== PA14_10560 – DUF934 domain-containing protein in Pseudomonas aeruginosa ==

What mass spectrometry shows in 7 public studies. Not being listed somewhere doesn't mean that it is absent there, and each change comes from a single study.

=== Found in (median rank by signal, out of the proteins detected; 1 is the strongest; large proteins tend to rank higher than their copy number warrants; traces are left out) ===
cultured cells  no. 1200 of 2400 (5 studies, 860 to 1500)

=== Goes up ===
6 h vs 1 h of growth, in Pseudomonas aeruginosa PA14 liquid cultures: 4.7x (n=4)
10 h vs 1 h of growth, in Pseudomonas aeruginosa PA14 liquid cultures: 3.3x (n=4)

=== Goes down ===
nutrient-replete growth vs 48 h nitrogen starvation, in Pseudomonas aeruginosa UCBPP-PA14 cells in MOPS minimal medium: 11x (n=4)
3 h vs 1 h of growth, in Pseudomonas aeruginosa PA14 liquid cultures: 1.9x (n=4)